Schizosaccharomyces pombe tfg1, Transcription initiation factor IIF subunit alpha

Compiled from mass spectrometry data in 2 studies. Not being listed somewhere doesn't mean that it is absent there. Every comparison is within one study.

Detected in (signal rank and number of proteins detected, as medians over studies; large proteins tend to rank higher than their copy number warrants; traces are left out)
cultured cells	no. 2300 of 3600 (1 study)

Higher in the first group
thiamine (3 h, slp1 repression) vs no thiamine (3 h) [fission yeast p41-nmt1:slp1 cells grown in EMM]: 2.1× (n=4)
thiamine (4 h, slp1 repression) vs 0 h [fission yeast p41-nmt1:slp1 cells grown in EMM]: 1.6× (n=4)
thiamine (5 h, slp1 repression) vs 0 h [fission yeast p41-nmt1:slp1 cells grown in EMM]: 1.6× (n=4)
thiamine (6 h, slp1 repression) vs 0 h [fission yeast p41-nmt1:slp1 cells grown in EMM]: 1.9× (n=4)